**Mannosamine**

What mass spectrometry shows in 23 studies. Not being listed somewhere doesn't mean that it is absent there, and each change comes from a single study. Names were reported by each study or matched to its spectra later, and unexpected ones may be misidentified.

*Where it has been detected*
  urine (Homo sapiens); 2 studies
  feces (Homo sapiens); 2 studies
  feces (Mus musculus); 2 studies
  liver (Mus musculus); 2 studies
  whole animal (Aphaenogaster picea); 1 study
  latex (Hevea brasiliensis); 1 study
  esophagus (Homo sapiens); 1 study
  blood serum (Homo sapiens); 1 study
  IMR-90 cells (Homo sapiens); 1 study
  lymphoblastoid cell lines (Homo sapiens); 1 study
  neural progenitor cells (Homo sapiens); 1 study
  iPSC-derived neural progenitor cells (Homo sapiens); 1 study
  iPSC-derived forebrain neurons (Homo sapiens); 1 study
  feces (Mus musculus with Bacteroides acidifaciens); 1 study
  feces (Mus musculus with Clostridia); 1 study
  feces (Mus musculus with Escherichia coli); 1 study
  urine (Mus musculus with Citrobacter portucalensis); 1 study
  blood plasma (Mus musculus); 1 study
  cecum (Mus musculus); 1 study
  cecum (Mus musculus with microbial community); 1 study
  cerebrospinal fluid (Mus musculus); 1 study
  blood serum (Mus musculus); 1 study
  splenic Tfh cells (Mus musculus); 1 study
  small intestine contents (microbial community with Mus musculus); 1 study
  cecal contents (microbial community with Mus musculus); 1 study
  feces (microbial community with Mus musculus); 1 study

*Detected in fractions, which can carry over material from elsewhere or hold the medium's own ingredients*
  CAR-T cells, culture medium (Homo sapiens); 1 study
  lymphoblastoid cell lines, culture medium (Homo sapiens); 1 study
  neural progenitor cells, culture medium (Homo sapiens); 1 study

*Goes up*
  cecal contents of adult C57BL/6 mice; streptomycin treatment vs untreated: 3.2-fold (n=4)
  cecal contents of germ-free BALB/c mice; fiber-rich vs fiber-free diet, both germ-free: 2.5-fold (n=4)
  cecal contents of BALB/c mice colonized with a 14-member synthetic human gut microbiota; fiber-rich vs fiber-free diet, both colonized with 14SM: 4.6-fold (n=4)
  liver of adult male and female C57BL/6J mice; high-fat diet vs normal chow diet: 2-fold (n=39)

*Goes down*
  cecal contents of BALB/c mice colonized with a 14-member synthetic human gut microbiota vs cecal contents of germ-free BALB/c mice; 14SM colonization vs germ-free, both on fiber-free diet: 1.9-fold (n=4)
  feces of germ-free C57BL/6 mice; Clostridia consortium colonization vs germ-free: 3.7-fold (n=4)
  feces of gnotobiotic C57BL/6 mice colonized with ulcerative colitis patient gut microbiota; healthy human fecal microbiota transplantation vs untreated: quantified only in no FMT (n=9)
  iPSC-derived forebrain excitatory neurons differentiated in culture for 4 weeks; Fragile X syndrome vs CRISPR-corrected isogenic control: 1.8-fold (n=5)
  liver of adult male and female C57BL/6J mice; high-fat diet with 1.5% BHA vs high-fat diet alone: 1.9-fold (n=14)